Bordetella pertussis Probable cytosol aminopeptidase (pepA) [Q7VW48]

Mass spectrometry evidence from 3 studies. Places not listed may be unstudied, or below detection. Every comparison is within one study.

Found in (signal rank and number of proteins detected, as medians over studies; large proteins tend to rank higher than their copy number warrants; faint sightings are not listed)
* cultured cells  #160 of 1500 (3 studies, 60 to 230)

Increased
* iron-depleted vs iron-replete medium, hfq mutant [Bordetella pertussis Tohama I cultured in Steiner-Scholte medium]: 2× (n=4)

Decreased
* hfq deletion vs wild type, both in iron-replete medium [Bordetella pertussis Tohama I cultured in Steiner-Scholte medium]: 1.6× (n=4)